TIAL1 (TIA1 cytotoxic granule associated RNA binding protein like 1), Chlorocebus sabaeus

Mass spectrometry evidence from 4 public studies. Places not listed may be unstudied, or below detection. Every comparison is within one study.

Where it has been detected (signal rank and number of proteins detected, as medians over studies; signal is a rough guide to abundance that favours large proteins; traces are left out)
- COS-7 cells | no. 1100 of 7900 (1 study)
- Vero E6 cells (Chlorocebus sabaeus with Severe acute respiratory syndrome coronavirus 2) | no. 2300 of 4400 (3 studies, 1400 to 2900)
- Vero E6 cells | no. 3200 of 6100 (1 study)